Total protein content of human frontal cortex extracts from motor neuron disease and control donors (rows 1–224 of 1572)

Post-mortem frontal cortex tissue from donors with TDP-43-type or SOD1-linked motor neuron disease and from neurologically normal controls was homogenised. This is the total extract taken before any aggregate capture, with all donors combined. In the study it is the reference for proteins later pulled down by CAP1, a probe that binds protein aggregates regardless of which protein forms them.

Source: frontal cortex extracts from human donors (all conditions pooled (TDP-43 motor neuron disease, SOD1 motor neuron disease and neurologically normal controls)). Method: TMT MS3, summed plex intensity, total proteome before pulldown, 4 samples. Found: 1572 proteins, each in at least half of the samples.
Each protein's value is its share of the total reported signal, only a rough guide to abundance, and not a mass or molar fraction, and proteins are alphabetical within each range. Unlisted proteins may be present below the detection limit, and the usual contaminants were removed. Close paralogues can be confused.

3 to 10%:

| gene | protein name |
| --- | --- |
| GAPDH | Glyceraldehyde-3-phosphate dehydrogenase |
| GFAP | Glial fibrillary acidic protein |
| MBP | Myelin basic protein |

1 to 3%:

| symbol | name |
| --- | --- |
| ACTB/ACTG1 | Actin, cytoplasmic 1 |
| ALDOA | Fructose-bisphosphate aldolase A |
| DPYSL2 | Dihydropyrimidinase-related protein 2 |
| ENO1 | Alpha-enolase |
| PEBP1 | Phosphatidylethanolamine-binding protein 1 |
| SPTAN1 | Spectrin alpha chain, non-erythrocytic 1 |
| TUBA4A | Tubulin alpha-4A chain |

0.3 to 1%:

| gene | description |
| --- | --- |
| ACO2 | Aconitate hydratase, mitochondrial |
| ACTC1/ACTG2/ACTA1/… | Actin, alpha cardiac muscle 1 |
| ALB | Albumin |
| ALDOC | Fructose-bisphosphate aldolase C |
| ATP1A1 | Sodium/potassium-transporting ATPase subunit alpha-1 |
| ATP1A3 | Sodium/potassium-transporting ATPase subunit alpha-3 |
| ATP5F1B | ATP synthase F(1) complex subunit beta, mitochondrial |
| BASP1 | Brain acid soluble protein 1 |
| CALM3/CALM2/CALM1 | Calmodulin-3 |
| CFL1 | Cofilin-1 |
| CKB | Creatine kinase B-type |
| CLTC | Clathrin heavy chain 1 |
| CNP | 2',3'-cyclic-nucleotide 3'-phosphodiesterase |
| ENO2 | Gamma-enolase |
| FTH1 | Ferritin heavy chain |
| GAP43 | Neuromodulin |
| GDI1 | Rab GDP dissociation inhibitor alpha |
| GNAO1 | Guanine nucleotide-binding protein G(o) subunit alpha |
| GOT2 | Aspartate aminotransferase, mitochondrial |
| H1-4 | Histone H1.4 |
| H2BC21/H2BC3/H2BC17/… | Histone H2B type 2-E |
| HSP90AA1 | Heat shock protein HSP 90-alpha |
| HSPA8 | Heat shock cognate 71 kDa protein |
| LDHB | L-lactate dehydrogenase B chain |
| MAP1B | Microtubule-associated protein 1B |
| MAPT | Microtubule-associated protein tau |
| MDH1 | Malate dehydrogenase, cytoplasmic |
| MDH2 | Malate dehydrogenase, mitochondrial |
| PGK1 | Phosphoglycerate kinase 1 |
| PKM | Pyruvate kinase PKM |
| PLP1 | Myelin proteolipid protein |
| PPIA | Peptidyl-prolyl cis-trans isomerase A |
| PRDX1 | Peroxiredoxin-1 |
| PRDX2 | Peroxiredoxin-2 |
| SOD1 | Superoxide dismutase [Cu-Zn] |
| SPTBN1 | Spectrin beta chain, non-erythrocytic 1 |
| STXBP1 | Syntaxin-binding protein 1 |
| SYN1 | Synapsin-1 |
| TMSB4X | Thymosin beta-4 |
| TPI1 | Triosephosphate isomerase |
| TUBB2A | Tubulin beta-2A chain |
| UCHL1 | Ubiquitin carboxyl-terminal hydrolase isozyme L1 |
| YWHAZ | 14-3-3 protein zeta/delta |

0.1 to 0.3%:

| gene | protein name |
| --- | --- |
| ACTN4 | Alpha-actinin-4 |
| ALDH2 | Aldehyde dehydrogenase, mitochondrial |
| ALDH6A1 | Methylmalonate-semialdehyde/malonate-semialdehyde dehydrogenase [acylating], mitochondrial |
| AMPH | Amphiphysin |
| ANXA6 | Annexin A6 |
| AP2B1 | AP-2 complex subunit beta |
| ATP1B1 | Sodium/potassium-transporting ATPase subunit beta-1 |
| ATP5F1A | ATP synthase F(1) complex subunit alpha, mitochondrial |
| ATP6V1A | V-type proton ATPase catalytic subunit A |
| BIN1 | Myc box-dependent-interacting protein 1 |
| CA1 | Carbonic anhydrase 1 |
| CA2 | Carbonic anhydrase 2 |
| CBR1 | Carbonyl reductase [NADPH] 1 |
| CKMT1A | Creatine kinase U-type, mitochondrial |
| CNTN1 | Contactin-1 |
| CS | Citrate synthase, mitochondrial |
| DBI | Acyl-CoA-binding protein |
| DDAH1 | N(G),N(G)-dimethylarginine dimethylaminohydrolase 1 |
| ESD | S-formylglutathione hydrolase |
| FTL | Ferritin light chain |
| GDA | Guanine deaminase |
| GLUD1/GLUD2 | Glutamate dehydrogenase 1, mitochondrial |
| GLUL | Glutamine synthetase |
| GNB1 | Guanine nucleotide-binding protein G(I)/G(S)/G(T) subunit beta-1 |
| GOT1 | Aspartate aminotransferase, cytoplasmic |
| GPI | Glucose-6-phosphate isomerase |
| GSN | Gelsolin |
| GSTP1 | Glutathione S-transferase P |
| H2AC14/H2AC12/H2AC6/… | Histone H2A type 1-J |
| H2AX/H2AC21/H2AC1 | Histone H2AX |
| HBD | Hemoglobin subunit delta |
| HK1 | Hexokinase-1 |
| HP/HPR | Haptoglobin |
| HSPA1B/HSPA1A | Heat shock 70 kDa protein 1B |
| HSPA9 | Stress-70 protein, mitochondrial |
| HSPD1 | 60 kDa heat shock protein, mitochondrial |
| HSPE1 | 10 kDa heat shock protein, mitochondrial |
| IGHG1 | Immunoglobulin gamma-1 heavy chain |
| LDHA | L-lactate dehydrogenase A chain |
| LGALS1 | Galectin-1 |
| MAP1A | Microtubule-associated protein 1A |
| MAP2 | Microtubule-associated protein 2 |
| MAPK1 | Mitogen-activated protein kinase 1 |
| NCAM1 | Neural cell adhesion molecule 1 |
| NEFL | Neurofilament light polypeptide |
| NEFM | Neurofilament medium polypeptide |
| NME1 | Nucleoside diphosphate kinase A |
| PACSIN1 | Protein kinase C and casein kinase substrate in neurons protein 1 |
| PARK7 | Parkinson disease protein 7 |
| PGAM1 | Phosphoglycerate mutase 1 |
| PPP3CA | Protein phosphatase 3 catalytic subunit alpha |
| PRDX5 | Peroxiredoxin-5, mitochondrial |
| PRDX6 | Peroxiredoxin-6 |
| PTPRZ1 | Receptor-type tyrosine-protein phosphatase zeta |
| S100B | Protein S100-B |
| SEPTIN11 | Septin-11 |
| SEPTIN7 | Septin-7 |
| SERPINA1 | Alpha-1-antitrypsin |
| SH3GL2 | Endophilin-A1 |
| SNCA | Alpha-synuclein |
| SNCB | Beta-synuclein |
| SOD2 | Superoxide dismutase [Mn], mitochondrial |
| STIP1 | Stress-induced-phosphoprotein 1 |
| STMN1 | Stathmin |
| STX1B | Syntaxin-1B |
| SYN2 | Synapsin-2 |
| SYT1 | Synaptotagmin-1 |
| TALDO1 | Transaldolase |
| THY1 | Thy-1 membrane glycoprotein |
| TKT | Transketolase |
| TNR | Tenascin-R |
| TPM4 | Tropomyosin alpha-4 chain |
| TPPP | Tubulin polymerization-promoting protein |
| TUBB3 | Tubulin beta-3 chain |
| TUBB4B | Tubulin beta-4B chain |
| UBA52/RPS27A/UBB/… | Ubiquitin-ribosomal protein eL40 fusion protein |
| UGGT2 | UDP-glucose:glycoprotein glucosyltransferase 2 |
| VCAN | Versican core protein |
| VIM | Vimentin |
| VSNL1 | Visinin-like protein 1 |
| YWHAE | 14-3-3 protein epsilon |

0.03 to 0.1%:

| gene | description |
| --- | --- |
| ABAT | 4-aminobutyrate aminotransferase, mitochondrial |
| ACAT1 | Acetyl-CoA acetyltransferase, mitochondrial |
| ACTN1 | Alpha-actinin-1 |
| ALDH5A1 | Succinate-semialdehyde dehydrogenase, mitochondrial |
| ALDH7A1 | Alpha-aminoadipic semialdehyde dehydrogenase |
| ANK2 | Ankyrin-2 |
| ANXA5 | Annexin A5 |
| AP2A1 | AP-2 complex subunit alpha-1 |
| AQP4 | Aquaporin-4 |
| ATP1A2 | Sodium/potassium-transporting ATPase subunit alpha-2 |
| ATP5IF1 | ATPase inhibitor, mitochondrial |
| ATP6V1B2 | V-type proton ATPase subunit B, brain isoform |
| ATP6V1E1/ATP6V1E2 | V-type proton ATPase subunit E 1 |
| CALR | Calreticulin |
| CDC42 | Cell division control protein 42 homolog |
| CLTA | Clathrin light chain A |
| CNDP2 | Cytosolic non-specific dipeptidase |
| CRMP1 | Dihydropyrimidinase-related protein 1 |
| CRYAB | Alpha-crystallin B chain |
| CSRP1 | Cysteine and glycine-rich protein 1 |
| CTSD | Cathepsin D |
| DLD | Dihydrolipoyl dehydrogenase, mitochondrial |
| DPYSL3 | Dihydropyrimidinase-related protein 3 |
| ECHS1 | Enoyl-CoA hydratase, mitochondrial |
| EEF1A2 | Elongation factor 1-alpha 2 |
| EPB41L3 | Band 4.1-like protein 3 |
| EZR | Ezrin |
| FH | Fumarate hydratase, mitochondrial |
| FSCN1 | Fascin |
| GLO1 | Lactoylglutathione lyase |
| GPM6A | Neuronal membrane glycoprotein M6-a |
| GSTM2 | Glutathione S-transferase Mu 2 |
| H4C1 | Histone H4 |
| HAPLN2 | Hyaluronan and proteoglycan link protein 2 |
| HINT1 | Adenosine 5'-monophosphoramidase HINT1 |
| HPCAL1/HPCA | Hippocalcin-like protein 1 |
| HPRT1 | Hypoxanthine-guanine phosphoribosyltransferase |
| HSP90AB1 | Heat shock protein HSP 90-beta |
| HSP90B1 | Endoplasmin |
| HSPA2 | Heat shock-related 70 kDa protein 2 |
| HSPA4 | Heat shock 70 kDa protein 4 |
| HSPA5 | Endoplasmic reticulum chaperone BiP |
| HSPH1 | Heat shock protein 105 kDa |
| IDH2 | Isocitrate dehydrogenase [NADP], mitochondrial |
| IDH3A | Isocitrate dehydrogenase [NAD] subunit alpha, mitochondrial |
| MARCKS | Myristoylated alanine-rich C-kinase substrate |
| NAPB | Beta-soluble NSF attachment protein |
| NDRG2 | Protein NDRG2 |
| NFASC | Neurofascin |
| NME2/NME2P1 | Nucleoside diphosphate kinase B |
| NPEPPS | Puromycin-sensitive aminopeptidase |
| NRCAM | Neuronal cell adhesion molecule |
| OMG | Oligodendrocyte-myelin glycoprotein |
| OXCT1 | Succinyl-CoA:3-ketoacid coenzyme A transferase 1, mitochondrial |
| PAK1 | Serine/threonine-protein kinase PAK 1 |
| PALM | Paralemmin-1 |
| PCMT1 | Protein-L-isoaspartate(D-aspartate) O-methyltransferase |
| PDIA3 | Protein disulfide-isomerase A3 |
| PEA15 | Astrocytic phosphoprotein PEA-15 |
| PFKM | ATP-dependent 6-phosphofructokinase, muscle type |
| PFN1 | Profilin-1 |
| PLEC | Plectin |
| PPP3R1 | Calcineurin subunit B type 1 |
| PRNP | Major prion protein |
| PSAT1 | Phosphoserine aminotransferase |
| PYGB | Glycogen phosphorylase, brain form |
| QDPR | Dihydropteridine reductase |
| RHOA/RHOC | Transforming protein RhoA |
| S100A1 | Protein S100-A1 |
| SCRN1 | Secernin-1 |
| SEPTIN2 | Septin-2 |
| SEPTIN3 | Neuronal-specific septin-3 |
| SEPTIN5 | Septin-5 |
| SIRPA | Tyrosine-protein phosphatase non-receptor type substrate 1 |
| SIRT2 | NAD-dependent protein deacetylase sirtuin-2 |
| SLC1A2 | Excitatory amino acid transporter 2 |
| SNAP91 | Clathrin coat assembly protein AP180 |
| SNCG | Gamma-synuclein |
| ST13/ST13P4/ST13P5 | Hsc70-interacting protein |
| STX1A | Syntaxin-1A |
| TAGLN3 | Transgelin-3 |
| TF | Serotransferrin |
| TPPP3 | Tubulin polymerization-promoting protein family member 3 |
| TUBA1B | Tubulin alpha-1B chain |
| TUBB4A | Tubulin beta-4A chain |
| TXN | Thioredoxin |
| UBA1 | Ubiquitin-like modifier-activating enzyme 1 |
| UBE2N/UBE2NL | Ubiquitin-conjugating enzyme E2 N |
| VCP | Transitional endoplasmic reticulum ATPase |
| YWHAG | 14-3-3 protein gamma |

Hemoglobin chains lead the ranking, so blood retained in the post-mortem tissue makes up a large part of the signal. Beneath them the ranking is typical of brain: glycolytic enzymes such as GAPDH, aldolase and enolases, the astrocyte marker GFAP, myelin proteins (MBP, PLP1, CNP) and neuronal proteins including gamma-enolase, UCHL1, synapsin-1, GAP43 and tau. Because the extract combines disease and control donors, it describes cortex in general and not any one condition.